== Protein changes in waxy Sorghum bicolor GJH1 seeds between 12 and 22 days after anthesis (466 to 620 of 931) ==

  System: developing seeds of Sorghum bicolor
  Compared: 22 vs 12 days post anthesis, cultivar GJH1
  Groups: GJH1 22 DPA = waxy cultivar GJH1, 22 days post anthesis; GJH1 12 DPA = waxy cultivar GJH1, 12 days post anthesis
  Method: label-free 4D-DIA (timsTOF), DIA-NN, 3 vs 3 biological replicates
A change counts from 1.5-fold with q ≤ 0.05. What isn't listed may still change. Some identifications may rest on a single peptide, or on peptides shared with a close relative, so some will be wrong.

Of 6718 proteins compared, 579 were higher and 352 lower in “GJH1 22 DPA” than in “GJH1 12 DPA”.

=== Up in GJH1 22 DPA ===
MICOS complex subunit MIC10 (SORBI_3001G018500): 2.7x, q=0.04; Uncharacterized protein (SORBI_3001G008600): 2.7x, q=0.0009; GH18 domain-containing protein (SORBI_3005G099000): 2.7x, q=5e-05; Peroxidase (SORBI_3003G024700): 2.7x, q=2e-05; GH18 domain-containing protein (SORBI_3005G098700): 2.7x, q=7e-05; Phosphatidylinositol-specific phospholipase C X domain-containing protein (SORBI_3001G337400): 2.7x, q=0.005; Stress-response A/B barrel domain-containing protein (SORBI_3008G035400): 2.7x, q=0.002; Methylcrotonoyl-CoA carboxylase subunit alpha, mitochondrial (SORBI_3008G160700): 2.7x, q=6e-05; NAD-dependent epimerase/dehydratase domain-containing protein (SORBI_3003G342100): 2.7x, q=0.0006; glutathione transferase (SORBI_3001G514400): 2.7x, q=0.006; LanC-like protein GCL2 (SORBI_3001G205800): 2.7x, q=0.0002.
Cytochrome P450 (SORBI_3003G227900): 2.6x, q=0.0002; Formamidase (SORBI_3003G306600): 2.6x, q=0.0002; CN hydrolase domain-containing protein (SORBI_3004G225100): 2.6x, q=0.005; PABS domain-containing protein (SORBI_3010G153900): 2.6x, q=0.005; Uncharacterized protein (SORBI_3007G003500): 2.6x, q=0.007; Uncharacterized protein (SORBI_3006G107900): 2.6x, q=0.02; Bowman-Birk serine protease inhibitors family domain-containing protein (SORBI_3005G215900): 2.5x, q=0.005; Plastocyanin-like domain-containing protein (SORBI_3003G088900): 2.5x, q=0.0007; Bifunctional inhibitor/plant lipid transfer protein/seed storage helical domain-containing protein (SORBI_3002G078600): 2.5x, q=0.01; HMA domain-containing protein (SORBI_3001G087400): 2.5x, q=0.005; mannan endo-1,4-beta-mannosidase (SORBI_3003G247000): 2.5x, q=0.003.
Fibronectin type III-like domain-containing protein (SORBI_3005G211500): 2.5x, q=0.002; Acid phosphatase (SORBI_3010G029300): 2.5x, q=0.01; methylcrotonoyl-CoA carboxylase (SORBI_3007G130600): 2.5x, q=0.0005; VOC domain-containing protein (SORBI_3001G147300): 2.5x, q=0.0001; Uncharacterized protein (SORBI_3007G059200): 2.5x, q=0.009; Tonoplast intrinsic protein (SORBI_3001G505100): 2.5x, q=0.0001; Peptidase A1 domain-containing protein (SORBI_3009G131400): 2.5x, q=2e-05; Uncharacterized protein (SORBI_3001G277800): 2.5x, q=0.003; Uncharacterized protein (SORBI_3010G011900): 2.5x, q=0.007; Copper transport protein (SORBI_3002G215800): 2.5x, q=0.01; Uncharacterized protein (SORBI_3002G356800): 2.5x, q=0.0004.
Peroxidase (SORBI_3010G162000): 2.4x, q=0.003; Glycosyltransferase (SORBI_3001G084400): 2.4x, q=0.01; Seed maturation protein PM41 (SORBI_3003G241400): 2.4x, q=0.002; Nucleobase-ascorbate transporter 6 (SORBI_3002G189700): 2.4x, q=0.02; Glycosyltransferase (SORBI_3001G030600): 2.4x, q=7e-05; Bifunctional inhibitor/plant lipid transfer protein/seed storage helical domain-containing protein (SORBI_3002G078500): 2.4x, q=0.0003; Peptidase A1 domain-containing protein (SORBI_3003G419400): 2.4x, q=0.0003; peptidylprolyl isomerase (SORBI_3004G086200): 2.4x, q=0.002; Endoplasmic reticulum transmembrane protein (SORBI_3004G247200): 2.4x, q=0.05; hydroxyacylglutathione hydrolase (SORBI_3001G383100): 2.4x, q=2e-05; Peptidase A1 domain-containing protein (SORBI_3008G184400): 2.4x, q=0.0009.
Catalase (SORBI_3004G011566): 2.4x, q=0.002; C2 domain-containing protein (SORBI_3003G416500): 2.4x, q=0.04; Cytochrome P450 (SORBI_3010G069700): 2.4x, q=0.007; Non-specific lipid-transfer protein (SORBI_3008G030900): 2.4x, q=0.004; Uncharacterized protein (SORBI_3007G001600): 2.4x, q=0.01; Tubulin beta chain (SORBI_3001G069800): 2.3x, q=0.04; Serine carboxypeptidase-like 19 (SORBI_3001G280000): 2.3x, q=0.0002; EF-hand domain-containing protein (SORBI_3010G104900): 2.3x, q=0.0001; Arginine/serine-rich splicing factor RS2Z39 (RS2Z39): 2.3x, q=0.0005; Uncharacterized protein (SORBI_3007G131900): 2.3x, q=0.008; Dihydrolipoamide acetyltransferase component of pyruvate dehydrogenase complex (SORBI_3003G148800): 2.3x, q=0.0002.
Uncharacterized protein (SORBI_3007G158200): 2.3x, q=0.02; Uncharacterized protein (SORBI_3003G372600): 2.3x, q=0.002; Alpha-mannosidase (SORBI_3001G268700): 2.3x, q=0.0005; Glycosyltransferase (SORBI_3007G028200): 2.3x, q=0.004; Aspergillus nuclease S1 (SORBI_3006G244400): 2.3x, q=0.03; BI1-like protein (SORBI_3001G092600): 2.3x, q=0.03; Bifunctional inhibitor/plant lipid transfer protein/seed storage helical domain-containing protein (SORBI_3009G071900): 2.3x, q=0.01; Uncharacterized protein (SORBI_3001G254600): 2.3x, q=0.02; Peptidyl-prolyl cis-trans isomerase (SORBI_3002G138800): 2.3x, q=0.05; Aldose 1-epimerase (SORBI_3004G190200): 2.3x, q=0.005; Meiosis 5 (SORBI_3010G164500): 2.3x, q=0.0002.
GH18 domain-containing protein (SORBI_3002G055700): 2.3x, q=0.005; Plasma membrane ATPase (SORBI_3001G132400): 2.3x, q=0.0009; EF-hand domain-containing protein (SORBI_3003G082600): 2.2x, q=0.007; NmrA-like domain-containing protein (SORBI_3003G104600): 2.2x, q=0.0008; MD-2-related lipid-recognition domain-containing protein (SORBI_3002G039000): 2.2x, q=0.0008; SHSP domain-containing protein (SORBI_3004G321000): 2.2x, q=0.0006; Caleosin (SORBI_3001G452200): 2.2x, q=0.003; AAA+ ATPase domain-containing protein (SORBI_3003G011000): 2.2x, q=0.0001; 4-coumarate--CoA ligase (SORBI_3004G015400): 2.2x, q=0.0004; Metal transporter Nramp2 (SORBI_3001G462500): 2.2x, q=0.002; GH18 domain-containing protein (SORBI_3002G055600): 2.2x, q=0.0004.

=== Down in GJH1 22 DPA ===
RCC1-like domain-containing protein (SORBI_3006G085300): 1.8x, q=0.0008; Large ribosomal subunit protein uL14c (rpl14): 1.8x, q=0.01; Peptidase A1 domain-containing protein (SORBI_3010G129300): 1.8x, q=0.03; Uncharacterized protein (SORBI_3008G114300): 1.8x, q=0.0009; Ribonucleoside-diphosphate reductase (SORBI_3010G054600): 1.8x, q=0.003; Uncharacterized protein (SORBI_3004G351400): 1.8x, q=0.02; Early nodulin-93-like (SORBI_3010G031400): 1.8x, q=0.003; Uncharacterized protein (SORBI_3002G040700): 1.8x, q=0.01; Glutamyl-tRNA(Gln) amidotransferase subunit C, chloroplastic/mitochondrial (GATC): 1.8x, q=0.05; Patatin (SORBI_3005G186200): 1.8x, q=0.03; Uncharacterized protein (SORBI_3009G217900): 1.8x, q=0.001; Inositol-tetrakisphosphate 1-kinase (SORBI_3001G278700): 1.8x, q=0.007; non-specific serine/threonine protein kinase (SORBI_3002G172100): 1.8x, q=0.03; Sugar phosphate transporter domain-containing protein (SORBI_3003G002300): 1.8x, q=0.01; Uncharacterized protein (SORBI_3004G190600): 1.8x, q=0.0009.
AB hydrolase-1 domain-containing protein (SORBI_3002G200900): 1.8x, q=0.04; FAD-binding FR-type domain-containing protein (SORBI_3004G151600): 1.8x, q=0.006; Deoxyhypusine hydroxylase (SORBI_3004G349000): 1.8x, q=0.01; Meiosis 5 (SORBI_3010G070900): 1.8x, q=0.01; NAD-dependent epimerase/dehydratase domain-containing protein (SORBI_3006G227000): 1.8x, q=0.002; Myb-like domain-containing protein (SORBI_3001G194600): 1.8x, q=0.006; Dipeptidylpeptidase IV N-terminal domain-containing protein (SORBI_3006G009100): 1.8x, q=0.02; Asparagine synthetase [glutamine-hydrolyzing] (SORBI_3001G406800): 1.8x, q=0.008; R3H-associated N-terminal domain-containing protein (SORBI_3005G033200): 1.8x, q=0.02; DUF3700 domain-containing protein (SORBI_3008G033200): 1.8x, q=0.006; F-box domain-containing protein (SORBI_3001G531900): 1.8x, q=0.05; Protein kinase domain-containing protein (SORBI_3006G187000): 1.7x, q=0.03; inorganic diphosphatase (SORBI_3004G311100): 1.7x, q=0.0005; E1 ubiquitin-activating enzyme (SORBI_3002G428800): 1.7x, q=0.006; Rab-GAP TBC domain-containing protein (SORBI_3003G347300): 1.7x, q=0.02.
shikimate kinase (SORBI_3006G235500): 1.7x, q=0.04; 4-hydroxyphenylacetaldehyde oxime monooxygenase (SORBI_3001G012200): 1.7x, q=0.04; UBR-type domain-containing protein (SORBI_3010G154000): 1.7x, q=0.04; Thioredoxin domain-containing protein (SORBI_3007G091000): 1.7x, q=0.02; RRM domain-containing protein (SORBI_3005G191700): 1.7x, q=0.009; Phenylalanine ammonia-lyase (SORBI_3006G148800): 1.7x, q=0.002; BHLH domain-containing protein (SORBI_3006G080500): 1.7x, q=0.0004; chalcone synthase (SORBI_3005G136450): 1.7x, q=0.0008; Uncharacterized protein (SORBI_3001G477900): 1.7x, q=0.005; Ribosomal protein (SORBI_3009G123900): 1.7x, q=0.02; Calreticulin (SORBI_3003G386600): 1.7x, q=0.03; Large ribosomal subunit protein uL16y (SORBI_3004G103700): 1.7x, q=0.003; 4-coumarate--CoA ligase (SORBI_3003G391600): 1.7x, q=0.007; Large ribosomal subunit protein bL9c (SORBI_3004G335800): 1.7x, q=0.01; Eukaryotic translation initiation factor 3 subunit D (SORBI_3009G234400): 1.7x, q=0.0005.
RuBisCO large subunit-binding protein subunit beta, chloroplastic (SORBI_3004G002200): 1.7x, q=0.0004; UspA domain-containing protein (SORBI_3004G314400): 1.7x, q=0.003; RNA helicase (SORBI_3001G028100): 1.7x, q=0.03; shikimate kinase (SORBI_3004G236300): 1.7x, q=0.01; Glycosyltransferase 61 catalytic domain-containing protein (SORBI_3004G007600): 1.7x, q=0.01; Uncharacterized protein (SORBI_3009G000400): 1.7x, q=0.006; Cysteine synthase (SORBI_3006G016900): 1.7x, q=0.001; Helicase ATP-binding domain-containing protein (SORBI_3001G090300): 1.7x, q=0.05; BZIP domain-containing protein (SORBI_3002G267700): 1.7x, q=0.04; E2 ubiquitin-conjugating enzyme (SORBI_3002G045300): 1.7x, q=0.04; Apyrase (SORBI_3008G021900): 1.7x, q=0.008; Uncharacterized protein (SORBI_3005G058400): 1.7x, q=0.03; MAR-binding filament-like protein 1 (SORBI_3003G042100): 1.7x, q=0.04; Glutathione S-transferase (SORBI_3001G249600): 1.7x, q=0.006; NTF2 domain-containing protein (SORBI_3001G335500): 1.7x, q=0.02.
Prephenate/arogenate dehydrogenase domain-containing protein (SORBI_3010G258500): 1.6x, q=0.009; SKP1-like protein (SORBI_3005G111100): 1.6x, q=0.004; La protein 1 (SORBI_3004G211100): 1.6x, q=0.006; NADP-dependent glyceraldehyde-3-phosphate dehydrogenase (SORBI_3007G140700): 1.6x, q=0.0007; Phosphoglycerate kinase (SORBI_3009G183700): 1.6x, q=0.0004; Uncharacterized protein (SORBI_3004G260200): 1.6x, q=0.005; DNA helicase (SORBI_3009G172950): 1.6x, q=0.006; Structural maintenance of chromosomes protein (SORBI_3003G393100): 1.6x, q=0.009; DUF4005 domain-containing protein (SORBI_3006G254500): 1.6x, q=0.02; Uncharacterized protein (SORBI_3003G399000): 1.6x, q=0.03; NAD-dependent epimerase/dehydratase domain-containing protein (SORBI_3006G227100): 1.6x, q=0.007; Uncharacterized protein (SORBI_3010G237000): 1.6x, q=0.005; SKP1-like protein (SORBI_3002G280200): 1.6x, q=0.009; O-fucosyltransferase family protein (SORBI_3002G253900): 1.6x, q=0.01; DUF4057 domain-containing protein (SORBI_3006G102900): 1.6x, q=0.02.
polyribonucleotide nucleotidyltransferase (SORBI_3002G045700): 1.6x, q=0.01; E2 ubiquitin-conjugating enzyme (SORBI_3003G089000): 1.6x, q=0.009; Haloacid dehalogenase-like hydrolase domain-containing protein Sgpp (SORBI_3010G007300): 1.6x, q=0.04.